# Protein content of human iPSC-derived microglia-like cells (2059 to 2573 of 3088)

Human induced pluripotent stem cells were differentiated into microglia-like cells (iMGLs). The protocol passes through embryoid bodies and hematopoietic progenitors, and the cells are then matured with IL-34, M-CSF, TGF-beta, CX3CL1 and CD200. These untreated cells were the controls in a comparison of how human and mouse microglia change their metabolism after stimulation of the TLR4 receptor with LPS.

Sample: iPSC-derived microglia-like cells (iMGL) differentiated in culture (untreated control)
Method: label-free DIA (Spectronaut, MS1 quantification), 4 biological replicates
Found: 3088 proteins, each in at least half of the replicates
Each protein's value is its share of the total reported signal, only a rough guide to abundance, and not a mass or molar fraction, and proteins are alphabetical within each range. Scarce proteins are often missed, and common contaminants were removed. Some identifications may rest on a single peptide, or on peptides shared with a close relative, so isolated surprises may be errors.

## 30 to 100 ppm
Alpha-1B-glycoprotein (A1BG); Angio-associated migratory cell protein (AAMP); ATP-binding cassette sub-family D member 3 (ABCD3); ATP-binding cassette sub-family F member 3 (ABCF3); Phosphatidylserine lipase ABHD16A (ABHD16A); Monoacylglycerol lipase ABHD6 (ABHD6); BRISC complex subunit Abraxas 2 (ABRAXAS2); Apoptotic chromatin condensation inducer in the nucleus (ACIN1); Peroxisomal acyl-coenzyme A oxidase 3 (ACOX3).
Malonate--CoA ligase ACSF3, mitochondrial (ACSF3); Beta-centractin (ACTR1B); Aminoacylase-1 (ACY1); Double-stranded RNA-specific adenosine deaminase (ADAR); Adenylosuccinate synthetase isozyme 2 (ADSS2); Afadin (AFDN); Glycogen debranching enzyme (AGL); Delta-aminolevulinic acid dehydratase (ALAD); Aldehyde dehydrogenase family 3 member A2 (ALDH3A2).
Serine/threonine-protein phosphatase 6 regulatory ankyrin repeat subunit B (ANKRD44); AP-5 complex subunit zeta-1 (AP5Z1); Gamma-secretase subunit APH-1B (APH1B); DCC-interacting protein 13-alpha (APPL1); Rho GTPase-activating protein 30 (ARHGAP30); Rho GTPase-activating protein 45 (ARHGAP45); Arpin (ARPIN); Arrestin domain-containing protein 1 (ARRDC1); Argininosuccinate lyase (ASL).
Outer mitochondrial transmembrane helix translocase (ATAD1); Cysteine protease ATG4C (ATG4C); Sodium/potassium-transporting ATPase subunit beta-3 (ATP1B3); V-type proton ATPase subunit B, kidney isoform (ATP6V1B1); Beta-2-microglobulin (B2M); Branched-chain-amino-acid aminotransferase, cytosolic (BCAT1); Myc box-dependent-interacting protein 1 (BIN1); BCL2/adenovirus E1B 19 kDa protein-interacting protein 2 (BNIP2); BRI3-binding protein (BRI3BP).
Protein BRICK1 (BRK1); UPF0696 protein C11orf68 (C11orf68); Caprin-1 (CAPRIN1); Probable cysteine--tRNA ligase, mitochondrial (CARS2); Caspase-6 (CASP6); Coiled-coil and C2 domain-containing protein 1A (CC2D1A); Girdin (CCDC88A); CMRF35-like molecule 1 (CD300LF); SLAM family member 5 (CD84).
Cell division cycle 5-like protein (CDC5L); Ceramide transfer protein (CERT1); Cilia- and flagella-associated protein 20 (CFAP20); Charged multivesicular body protein 2b (CHMP2B); Calcineurin B homologous protein 1 (CHP1); Cold-inducible RNA-binding protein (CIRBP); Galectin-10 (CLC); Carboxymethylenebutenolidase homolog (CMBL); Bifunctional coenzyme A synthase (COASY).
COP9 signalosome complex subunit 7a (COPS7A); Ubiquinone biosynthesis protein COQ9, mitochondrial (COQ9); Cleavage and polyadenylation specificity factor subunit 6 (CPSF6); Carnitine O-acetyltransferase (CRAT); Cartilage-associated protein (CRTAP); Quinone oxidoreductase-like protein 1 (CRYZL1); Cleavage stimulation factor subunit 2 (CSTF2); Cytochrome b5 (CYB5A); Small ribosomal subunit protein mS29 (DAP3).
Deoxycytidylate deaminase (DCTD); Dynactin subunit 4 (DCTN4); Probable ATP-dependent RNA helicase DDX23 (DDX23); ATP-dependent RNA helicase DDX42 (DDX42); Probable ATP-dependent RNA helicase DDX46 (DDX46); Protein DEK (DEK); Derlin-1 (DERL1); Diacylglycerol O-acyltransferase 1 (DGAT1); D-glutamate cyclase, mitochondrial (DGLUCY).
Deoxyguanosine kinase, mitochondrial (DGUOK); Dehydrogenase/reductase SDR family member 1 (DHRS1); Exosome complex exonuclease RRP44 (DIS3); DnaJ homolog subfamily A member 2 (DNAJA2); DnaJ homolog subfamily B member 6 (DNAJB6); DnaJ homolog subfamily C member 10 (DNAJC10); DnaJ homolog subfamily C member 11 (DNAJC11); DnaJ homolog subfamily C member 7 (DNAJC7); Dedicator of cytokinesis protein 4 (DOCK4).
Docking protein 1 (DOK1); DNA damage-regulated autophagy modulator protein 2 (DRAM2); Developmentally-regulated GTP-binding protein 1 (DRG1); Proteasome adapter and scaffold protein ECM29 (ECPAS); Eukaryotic translation elongation factor 1 epsilon-1 (EEF1E1); Elongation factor-like GTPase 1 (EFL1); Translation initiation factor eIF2B subunit gamma (EIF2B3); Eukaryotic initiation factor 4A-II (EIF4A2); ELMO domain-containing protein 2 (ELMOD2).
ER membrane protein complex subunit 3 (EMC3); Endonuclease G, mitochondrial (ENDOG); EGF domain-specific O-linked N-acetylglucosamine transferase (EOGT); Band 4.1-like protein 2 (EPB41L2); Endoplasmic reticulum-Golgi intermediate compartment protein 1 (ERGIC1); Exocyst complex component 1 (EXOC1); Exocyst complex component 5 (EXOC5); Exocyst complex component 8 (EXOC8); Phenylalanine--tRNA ligase alpha subunit (FARSA).
Fructose-1,6-bisphosphatase isozyme 2 (FBP2); Ferrochelatase, mitochondrial (FECH); FYVE, RhoGEF and PH domain-containing protein 2 (FGD2); Acidic fibroblast growth factor intracellular-binding protein (FIBP); Polyphosphoinositide phosphatase (FIG4); Formin-like protein 3 (FMNL3); FERM domain-containing protein 8 (FRMD8); FUN14 domain-containing protein 2 (FUNDC2); RNA-binding protein FXR1 (FXR1).
FYN-binding protein 1 (FYB1); Polypeptide N-acetylgalactosaminyltransferase 2 (GALNT2); GTPase-activating protein and VPS9 domain-containing protein 1 (GAPVD1); Guanylate-binding protein 1 (GBP1); GTP cyclohydrolase 1 feedback regulatory protein (GCHFR); PDZ domain-containing protein GIPC1 (GIPC1); Golgi apparatus protein 1 (GLG1); Glutaredoxin-1 (GLRX); GEM-interacting protein (GMIP).
Mannose-1-phosphate guanylyltransferase regulatory subunit alpha (GMPPA); GMP reductase 2 (GMPR2); Glycogen synthase kinase-3 beta (GSK3B); Glutathione S-transferase Mu 1 (GSTM1); General transcription factor II-I (GTF2I); Histone deacetylase 1 (HDAC1); Histone deacetylase 7 (HDAC7); E3 ubiquitin-protein ligase HECTD3 (HECTD3); Hepatocyte growth factor-regulated tyrosine kinase substrate (HGS).
Heparan-alpha-glucosaminide N-acetyltransferase (HGSNAT); Adenosine 5'-monophosphoramidase HINT2 (HINT2); Hydroxymethylglutaryl-CoA synthase, cytoplasmic (HMGCS1); Heme oxygenase 2 (HMOX2); Heterogeneous nuclear ribonucleoprotein A0 (HNRNPA0); Putative heat shock protein HSP 90-beta 4 (HSP90AB4P); Heat shock 70 kDa protein 14 (HSPA14); Heat shock-related 70 kDa protein 2 (HSPA2); 17S U2 SnRNP complex component HTATSF1 (HTATSF1).
Voltage-gated hydrogen channel 1 (HVCN1); Alpha-L-iduronidase (IDUA); Immediate early response 3-interacting protein 1 (IER3IP1); Interferon-induced protein with tetratricopeptide repeats 2 (IFIT2); Intraflagellar transport protein 27 homolog (IFT27); Inositol polyphosphate 5-phosphatase K (INPP5K); Importin-9 (IPO9); Probable E3 ubiquitin-protein ligase IRF2BPL (IRF2BPL); Immunity-related GTPase family Q protein (IRGQ).
Isochorismatase domain-containing protein 1 (ISOC1); Integrin alpha-5 (ITGA5); Integrin beta-5 (ITGB5); Inositol 1,4,5-trisphosphate receptor-interacting protein (ITPRIP); Uncharacterized protein KIAA0930 (KIAA0930); Kinesin-like protein KIF13B (KIF13B); Kinectin (KTN1); Endoribonuclease LACTB2 (LACTB2); Leucine--tRNA ligase, mitochondrial (LARS2).
LEM domain-containing protein 2 (LEMD2); Low-density lipoprotein receptor-related protein 1B (LRP1B); Leucine-rich repeat-containing protein 40 (LRRC40); Leucine-rich repeat flightless-interacting protein 1 (LRRFIP1); Lymphocyte-specific protein 1 (LSP1); Putative RNA-binding protein Luc7-like 2 (LUC7L2); Acyl-protein thioesterase 2 (LYPLA2); Lysophospholipase-like protein 1 (LYPLAL1); Dual specificity mitogen-activated protein kinase kinase 4 (MAP2K4).
Mitogen-activated protein kinase 13 (MAPK13); Myristoylated alanine-rich C-kinase substrate (MARCKS); Calcium uniporter protein, mitochondrial (MCU); MTOR-associated protein MEAK7 (MEAK7); Major facilitator superfamily domain-containing protein 12 (MFSD12); Microsomal glutathione S-transferase 1 (MGST1); Mitochondrial intermediate peptidase (MIPEP); Mannosyl-oligosaccharide glucosidase (MOGS); Motile sperm domain-containing protein 2 (MOSPD2).
Methylthioribose-1-phosphate isomerase (MRI1); Maestro heat-like repeat-containing protein family member 1 (MROH1); Large ribosomal subunit protein uL15m (MRPL15); Large ribosomal subunit protein uL22m (MRPL22); Large ribosomal subunit protein bL28m (MRPL28); Large ribosomal subunit protein mL37 (MRPL37); Large ribosomal subunit protein mL38 (MRPL38); Large ribosomal subunit protein mL41 (MRPL41); Large ribosomal subunit protein mL45 (MRPL45).
Large ribosomal subunit protein mL49 (MRPL49); Small ribosomal subunit protein bS16m (MRPS16); Small ribosomal subunit protein uS17m (MRPS17); Small ribosomal subunit protein mS40 (MRPS18B); Small ribosomal subunit protein bS21m (MRPS21); Small ribosomal subunit protein mS22 (MRPS22); Small ribosomal subunit protein mS27 (MRPS27); Small ribosomal subunit protein mS33 (MRPS33); NADH-ubiquinone oxidoreductase chain 5 (MT-ND5).
Methylenetetrahydrofolate reductase (NADPH) (MTHFR); Phosphatidylinositol-3,5-bisphosphate 3-phosphatase MTMR14 (MTMR14); Exosome RNA helicase MTR4 (MTREX); Mevalonate kinase (MVK); MYG1 exonuclease (MYG1); N-alpha-acetyltransferase 50 (NAA50); Arylamine N-acetyltransferase 1 (NAT1); NAD(P)H-hydrate epimerase (NAXE); Nuclear cap-binding protein subunit 2 (NCBP2).
BOS complex subunit NCLN (NCLN); NADH dehydrogenase [ubiquinone] 1 alpha subcomplex subunit 8 (NDUFA8); NADH dehydrogenase [ubiquinone] 1 alpha subcomplex assembly factor 4 (NDUFAF4); NADH dehydrogenase [ubiquinone] 1 beta subcomplex subunit 5, mitochondrial (NDUFB5); NADH dehydrogenase [ubiquinone] iron-sulfur protein 4, mitochondrial (NDUFS4); Nuclear factor NF-kappa-B p105 subunit (NFKB1); Nuclear factor NF-kappa-B p100 subunit (NFKB2); Cysteine desulfurase (NFS1); NIF3-like protein 1 (NIF3L1).
Nischarin (NISCH); Nucleolar protein 56 (NOP56); Cancer-related nucleoside-triphosphatase (NTPCR); ADP-ribose pyrophosphatase, mitochondrial (NUDT9); Nuclear pore complex protein Nup107 (NUP107); Nucleoporin Nup43 (NUP43); Nuclear pore glycoprotein p62 (NUP62); Nuclear pore complex protein Nup93 (NUP93); Protein O-GlcNAcase (OGA).
Oxysterol-binding protein-related protein 8 (OSBPL8); Ubiquitin thioesterase otulin (OTULIN); Succinyl-CoA:3-ketoacid coenzyme A transferase 1, mitochondrial (OXCT1); Prolyl 3-hydroxylase 1 (P3H1); Proteasomal ATPase-associated factor 1 (PAAF1); Polyadenylate-binding protein-interacting protein 1 (PAIP1); Presenilin-associated rhomboid-like protein, mitochondrial (PARL); Protein mono-ADP-ribosyltransferase PARP14 (PARP14); Protein-L-isoaspartate(D-aspartate) O-methyltransferase (PCMT1).
Ethanolamine-phosphate cytidylyltransferase (PCYT2); Programmed cell death protein 5 (PDCD5); Phosducin-like protein 3 (PDCL3); Pyruvate dehydrogenase protein X component, mitochondrial (PDHX); PDZ and LIM domain protein 7 (PDLIM7); Proline-, glutamic acid- and leucine-rich protein 1 (PELP1); Geranylgeranyl transferase type-1 subunit beta (PGGT1B); Phosphatidylinositol 4-kinase alpha (PI4KA); Phosphatidylinositol 4,5-bisphosphate 3-kinase catalytic subunit delta isoform (PIK3CD).
Phosphatidylinositol 3-kinase regulatory subunit alpha (PIK3R1); Paired immunoglobulin-like type 2 receptor alpha (PILRA); Phosphatidylinositol 5-phosphate 4-kinase type-2 alpha (PIP4K2A); Cytosolic phospholipase A2 (PLA2G4A); Platelet-activating factor acetylhydrolase (PLA2G7); Perilipin-2 (PLIN2); Plexin-B2 (PLXNB2); Phosphomannomutase 2 (PMM2); Patatin-like phospholipase domain-containing protein 6 (PNPLA6).
Amidophosphoribosyltransferase (PPAT); Peptidyl-prolyl cis-trans isomerase D (PPID); Inositol hexakisphosphate and diphosphoinositol-pentakisphosphate kinase 2 (PPIP5K2); Protein phosphatase 1G (PPM1G); Protein phosphatase 1 regulatory subunit 21 (PPP1R21); Neurabin-2 (PPP1R9B); Serine/threonine-protein phosphatase 4 regulatory subunit 3A (PPP4R3A); Serine/threonine-protein phosphatase 5 (PPP5C); PML-RARA-regulated adapter molecule 1 (PRAM1).
Protein kinase C alpha type (PRKCA); Phosphoribosyl pyrophosphate synthase-associated protein 2 (PRPSAP2); Prostaglandin reductase 2 (PTGR2); Tyrosine-protein phosphatase non-receptor type 23 (PTPN23); Tyrosine-protein phosphatase non-receptor type 9 (PTPN9); Transcriptional activator protein Pur-alpha (PURA); Parvalbumin alpha (PVALB); Rab11 family-interacting protein 1 (RAB11FIP1); Ras-related protein Rab-22A (RAB22A).
Guanine nucleotide exchange factor for Rab-3A (RAB3IL1); Ras-related protein Rab-4A (RAB4A); Ras-related protein Rab-6C (RAB6C); Ras-related protein Rab-7b (RAB7B); RAS protein activator like-3 (RASAL3); RNA-binding protein 12 (RBM12); RNA-binding protein 39 (RBM39); RNA-binding protein 47 (RBM47); RNA-binding motif protein, X chromosome (RBMX).
Reticulocalbin-2 (RCN2); Retinol dehydrogenase 10 (RDH10); Raftlin (RFTN1); Mitochondrial Rho GTPase 1 (RHOT1); Antiviral innate immune response receptor RIG-I (RIGI); Ras and Rab interactor 3 (RIN3); Required for meiotic nuclear division protein 1 homolog (RMND1); RNA-binding protein with serine-rich domain 1 (RNPS1); Ribulose-phosphate 3-epimerase (RPE).
Ribosomal protein eL42-like (RPL36AL); Large ribosomal subunit protein eL43 (RPL37A); Small ribosomal subunit protein eS28 (RPS28); Reticulon-2 (RTN2); SAM domain-containing protein SAMSN-1 (SAMSN1); Spliceosome associated factor 3, U4/U6 recycling protein (SART3); Ribosome maturation protein SBDS (SBDS); Secretory carrier-associated membrane protein 1 (SCAMP1); Scavenger receptor class B member 1 (SCARB1).
Sec1 family domain-containing protein 1 (SCFD1); Protein SCO1 homolog, mitochondrial (SCO1); Serine dehydratase-like (SDSL); Protein transport protein Sec24B (SEC24B); Protein transport protein Sec24C (SEC24C); Translocation protein SEC63 homolog (SEC63); Selenocysteine insertion sequence-binding protein 2 (SECISBP2); SH3 domain and tetratricopeptide repeat-containing protein 1 (SH3TC1); Sialic acid-binding Ig-like lectin 9 (SIGLEC9).
Sigma non-opioid intracellular receptor 1 (SIGMAR1); Superkiller complex protein 8 (SKIC8); Solute carrier family 12 member 9 (SLC12A9); Solute carrier family 15 member 3 (SLC15A3); Long-chain fatty acid transport protein 1 (SLC27A1); Solute carrier family 2, facilitated glucose transporter member 8 (SLC2A8); Glucose-6-phosphate exchanger SLC37A4 (SLC37A4); U5 small nuclear ribonucleoprotein 40 kDa protein (SNRNP40); Beta-1-syntrophin (SNTB1).
Beta-2-syntrophin (SNTB2); Sorting nexin-17 (SNX17); Sorting nexin-30 (SNX30); Sorting nexin-4 (SNX4); Sterol O-acyltransferase 1 (SOAT1); Sorbitol dehydrogenase (SORD); Spartin (SPART); Protein spinster homolog 1 (SPNS1); Signal peptide peptidase-like 2A (SPPL2A).
Signal recognition particle 14 kDa protein (SRP14); Signal recognition particle subunit SRP68 (SRP68); Signal recognition particle subunit SRP72 (SRP72); Serine/arginine-rich splicing factor 9 (SRSF9); Signal transducing adapter molecule 2 (STAM2/STAM); Serine/threonine-protein kinase 11-interacting protein (STK11IP); Small ubiquitin-related modifier 3 (SUMO3/SUMO2/SUMO4); Translational activator of cytochrome c oxidase 1 (TACO1); Phosphatidate cytidylyltransferase, mitochondrial (TAMM41).
TBC1 domain family member 5 (TBC1D5); Thrombospondin-1 (THBS1); Protein THEMIS2 (THEMIS2); Thyroid hormone receptor-associated protein 3 (THRAP3); Mitochondrial import inner membrane translocase subunit Tim17-B (TIMM17B); Complex I assembly factor TIMMDC1, mitochondrial (TIMMDC1); Thymidine kinase 2, mitochondrial (TK2); Toll-like receptor 2 (TLR2); Toll-like receptor 8 (TLR8).
Putative divalent cation/proton antiporter TMEM165 (TMEM165); Transmembrane protein 43 (TMEM43); Transmembrane protein 70, mitochondrial (TMEM70); Mitochondrial import receptor subunit TOM22 homolog (TOMM22); Torsin-1A (TOR1A); Tumor protein p53-inducible protein 11 (TP53I11); TNF receptor-associated factor 1 (TRAF1); Trafficking protein particle complex subunit 9 (TRAPPC9); Transient receptor potential cation channel subfamily V member 2 (TRPV2).
Tetratricopeptide repeat protein 38 (TTC38); Tubulin--tyrosine ligase-like protein 12 (TTLL12); Tubulin alpha-1A chain (TUBA1A); NEDD8-activating enzyme E1 catalytic subunit (UBA3); UBX domain-containing protein 1 (UBXN1); UBX domain-containing protein 4 (UBXN4); UBX domain-containing protein 6 (UBXN6); Ubiquitin carboxyl-terminal hydrolase isozyme L1 (UCHL1); Ubiquitin recognition factor in ER-associated degradation protein 1 (UFD1).
Protein unc-119 homolog B (UNC119B/UNC119); Regulator of nonsense transcripts 1 (UPF1); Ubiquinol-cytochrome c reductase complex assembly factor 1 (UQCC1); Ubiquitin-related modifier 1 (URM1); Ubiquitin carboxyl-terminal hydrolase 15 (USP15); Ubiquitin carboxyl-terminal hydrolase 7 (USP7); Vesicle-associated membrane protein-associated protein B/C (VAPB); Vitamin K epoxide reductase complex subunit 1-like protein 1 (VKORC1L1); Intermembrane lipid transfer protein VPS13C (VPS13C).
Vacuolar protein sorting-associated protein 41 homolog (VPS41); WD repeat-containing protein 11 (WDR11); WD repeat-containing protein 18 (WDR18); WD repeat-containing protein 37 (WDR37); WD repeat domain phosphoinositide-interacting protein 3 (WDR45B); Wolframin (WFS1); Exportin-7 (XPO7); Exportin-T (XPOT); Zinc finger CCCH-type antiviral protein 1 (ZC3HAV1).
Zinc finger FYVE domain-containing protein 21 (ZFYVE21); BUB3-interacting and GLEBS motif-containing protein ZNF207 (ZNF207).

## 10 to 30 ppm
ATP-binding cassette sub-family B member 10, mitochondrial (ABCB10); Isobutyryl-CoA dehydrogenase, mitochondrial (ACAD8); Prostatic acid phosphatase (ACP3); Acetyl-coenzyme A synthetase 2-like, mitochondrial (ACSS1); Aldehyde dehydrogenase X, mitochondrial (ALDH1B1); Chitobiosyldiphosphodolichol beta-mannosyltransferase (ALG1); Dolichyl-phosphate beta-glucosyltransferase (ALG5); Acyloxyacyl hydrolase (AOAH); AP-5 complex subunit mu-1 (AP5M1); ADP-ribosylation factor-like protein 15 (ARL15); Actin-related protein 2/3 complex subunit 1A (ARPC1A); Probable bifunctional dTTP/UTP pyrophosphatase/methyltransferase protein (ASMTL); Phospholipid-transporting ATPase IH (ATP11A); Plasma membrane calcium-transporting ATPase 4 (ATP2B4); ATP synthase mitochondrial F1 complex assembly factor 2 (ATPAF2); BAG family molecular chaperone regulator 5 (BAG5); Large proline-rich protein BAG6 (BAG6); Bcl-2-like protein 1 (BCL2L1); C2 domain-containing protein 5 (C2CD5).
Caspase recruitment domain-containing protein 19 (CARD19); Calcium-regulated heat-stable protein 1 (CARHSP1); Phosphatidate cytidylyltransferase 2 (CDS2); Ceramide synthase 2 (CERS2); Chitinase-3-like protein 1 (CHI3L1); Cytoskeleton-associated protein 5 (CKAP5); Chloride channel protein ClC-Kb (CLCNKB); Protein cornichon homolog 4 (CNIH4); COP9 signalosome complex subunit 3 (COPS3); Cleavage stimulation factor subunit 3 (CSTF3); CTP synthase 2 (CTPS2); Cullin-1 (CUL1); Cullin-2 (CUL2); Cullin-3 (CUL3); Cytohesin-1 (CYTH1); Diacylglycerol lipase-beta (DAGLB); m7GpppX diphosphatase (DCPS); DENN domain-containing protein 11 (DENND11); DENN domain-containing protein 4B (DENND4B).
DnaJ homolog subfamily C member 9 (DNAJC9); Dolichol-phosphate mannosyltransferase subunit 3 (DPM3); Dihydropyrimidinase-related protein 3 (DPYSL3); Dysbindin (DTNBP1); Translation initiation factor eIF2B subunit epsilon (EIF2B5); Endoplasmic reticulum membrane protein complex subunit 7 (EMC7); Emerin (EMD); Epsin-1 (EPN1); Electron transfer flavoprotein-ubiquinone oxidoreductase, mitochondrial (ETFDH); Constitutive coactivator of PPAR-gamma-like protein 1 (FAM120A); Fructose-1,6-bisphosphatase 1 (FBP1); Tyrosine-protein kinase Fes/Fps (FES); FAD-dependent oxidoreductase domain-containing protein 1 (FOXRED1); Gamma-glutamylcyclotransferase (GGCT); Geranylgeranyl pyrophosphate synthase (GGPS1); Glycosylated lysosomal membrane protein (GLMP); Guanine nucleotide-binding protein G(i) subunit alpha-1 (GNAI1); Golgi pH regulator A (GPR89A/GPR89B); GrpE protein homolog 1, mitochondrial (GRPEL1).
Glycogen synthase kinase-3 alpha (GSK3A); Glutathione S-transferase Mu 2 (GSTM2); Glycogen [starch] synthase, muscle (GYS1); Histidine--tRNA ligase, mitochondrial (HARS2); Probable E3 ubiquitin-protein ligase HERC4 (HERC4); 3-hydroxyisobutyrate dehydrogenase, mitochondrial (HIBADH); Heme oxygenase 1 (HMOX1); Serine protease HTRA2, mitochondrial (HTRA2); Intraflagellar transport protein 25 homolog (IFT25); Immunoglobulin lambda-like polypeptide 5 (IGLL5/IGLC6/IGLC1/…); Interleukin-34 (IL34); Inositol 1,4,5-trisphosphate-gated calcium channel ITPR1 (ITPR1); Methionine aminopeptidase 2 (METAP2); MICOS complex subunit MIC13 (MICOS13); Protein MIX23 (MIX23); Large ribosomal subunit protein uL13m (MRPL13); Large ribosomal subunit protein bL27m (MRPL27); Small ribosomal subunit protein uS15m (MRPS15); Small ribosomal subunit protein mS23 (MRPS23).
Small ribosomal subunit protein uS5m (MRPS5); Myeloid differentiation primary response protein MyD88 (MYD88); Nuclear autoantigenic sperm protein (NASP); NudC domain-containing protein 1 (NUDCD1); NudC domain-containing protein 2 (NUDCD2); Oxidized purine nucleoside triphosphate hydrolase (NUDT1); Nucleoporin Nup37 (NUP37); Nucleoredoxin (NXN); Opioid growth factor receptor (OGFR); Deubiquitinase OTUD6B (OTUD6B); Bifunctional 3'-phosphoadenosine 5'-phosphosulfate synthase 1 (PAPSS1); Phosphatidylinositol 5-phosphate 4-kinase type-2 beta (PIP4K2B); DNA-directed RNA polymerases I, II, and III subunit RPABC1 (POLR2E); Protoporphyrinogen oxidase (PPOX); Protein phosphatase 1 regulatory subunit 12A (PPP1R12A); Serine/threonine-protein phosphatase 6 regulatory subunit 1 (PPP6R1); U4/U6 small nuclear ribonucleoprotein Prp31 (PRPF31); U4/U6 small nuclear ribonucleoprotein Prp4 (PRPF4); Pre-mRNA-processing factor 6 (PRPF6).
N-acetyltaurine hydrolase (PTER); Receptor-type tyrosine-protein phosphatase epsilon (PTPRE); Receptor-type tyrosine-protein phosphatase eta (PTPRJ); Transcriptional regulator protein Pur-beta (PURB); Ras-related protein Rab-12 (RAB12); Ras-related protein Rab-27A (RAB27A); Ras-related protein Rab-8A (RAB8A); E3 SUMO-protein ligase RanBP2 (RANBP2); Retinol dehydrogenase 13 (RDH13); Receptor-interacting serine/threonine-protein kinase 1 (RIPK1); Large ribosomal subunit protein uL29 (RPL35); SUMO-activating enzyme subunit 1 (SAE1); Vesicle-trafficking protein SEC22b (SEC22B); Protein transport protein Sec24D (SEC24D); Small glutamine-rich tetratricopeptide repeat-containing protein beta (SGTB); Serine hydroxymethyltransferase, cytosolic (SHMT1); Superkiller complex protein 3 (SKIC3); Monocarboxylate transporter 1 (SLC16A1); Solute carrier family 49 member 4 (SLC49A4).
Large neutral amino acids transporter small subunit 2 (SLC7A8); Cyclic GMP-AMP phosphodiesterase SMPDL3A (SMPDL3A); WD40 repeat-containing protein SMU1 (SMU1); Sortilin (SORT1); Serine palmitoyltransferase 1 (SPTLC1); SLIT-ROBO Rho GTPase-activating protein 2 (SRGAP2); Double-stranded RNA-binding protein Staufen homolog 1 (STAU1); Serine/threonine-protein kinase 38 (STK38); Serine/threonine-protein kinase 38-like (STK38L); FACT complex subunit SPT16 (SUPT16H); Transducin beta-like protein 2 (TBL2); Transcription factor A, mitochondrial (TFAM); Alpha-globin transcription factor CP2 (TFCP2/UBP1); Mitochondrial import inner membrane translocase subunit TIM50 (TIMM50); Triokinase/FMN cyclase (TKFC); Transmembrane 9 superfamily member 1 (TM9SF1); Sigma intracellular receptor 2 (TMEM97); DNA topoisomerase 1 (TOP1); TNF receptor-associated factor 3 (TRAF3).
Trafficking protein particle complex subunit 12 (TRAPPC12); E3 ubiquitin-protein ligase TRIM38 (TRIM38); Ubiquilin-2 (UBQLN2); Ubiquitin carboxyl-terminal hydrolase isozyme L5 (UCHL5); Vesicle-associated membrane protein 3 (VAMP3); Vacuolar protein sorting-associated protein 33B (VPS33B); Vacuolar protein sorting-associated protein 51 homolog (VPS51); Vacuolar protein sorting-associated protein 52 homolog (VPS52); Protein YIPF4 (YIPF4); Protein archease (ZBTB8OS); Zinc finger Ran-binding domain-containing protein 2 (ZRANB2).